Hydroxyacylglutathione hydrolase, mitochondrial (HAGH) in Bos taurus [Q3B7M2]

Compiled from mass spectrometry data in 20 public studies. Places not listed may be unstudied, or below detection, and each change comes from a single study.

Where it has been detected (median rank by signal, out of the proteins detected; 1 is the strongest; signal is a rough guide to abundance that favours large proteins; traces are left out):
liver	#110 of 720 (1 study)
vitreous humor	#210 of 1200 (1 study)
sperm	#430 of 1700 (3 studies, 330 to 550)
skeletal muscle	#320 of 940 (1 study)
kidney	#790 of 5200 (1 study)
longissimus thoracis muscle	#280 of 600 (1 study)
cerebral cortex	#480 of 1200 (1 study)
rumen wall	#380 of 560 (1 study)
arcuate nucleus	#1100 of 4300 (1 study)
myoblasts	#1700 of 4800 (1 study)
anterior pituitary	#1500 of 3800 (1 study)
submandibular gland	#1400 of 3100 (1 study)
rumen epithelium	#1400 of 3000 (1 study)
testis	#2000 of 4400 (1 study)
MDBK cells	#1700 of 3100 (1 study)
MDBK cells (Bos taurus with Caprine alphaherpesvirus 1)	#1800 of 3100 (1 study)
granulosa cells	#2600 of 4100 (1 study)

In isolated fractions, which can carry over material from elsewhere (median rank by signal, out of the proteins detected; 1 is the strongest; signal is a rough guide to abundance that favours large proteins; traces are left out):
seminal plasma, extracellular vesicles	#460 of 1800 (1 study)
rod outer segments, membranes	#840 of 2900 (1 study)

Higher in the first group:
estrous cycle day 8-12 vs day 5-7 [corpus luteum of German Fleckvieh dairy cows]: 2.7x (n=8)
conventional differentiation medium vs undifferentiated myoblasts in myoblast medium [primary bovine myoblast lines derived from skeletal muscle and expanded in culture]: 1.9x (n=2)

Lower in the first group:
heat inactivation after EV depletion vs heat inactivation before EV depletion [small extracellular vesicles isolated by ultracentrifugation from foetal bovine serum]: 2.1x (n=3)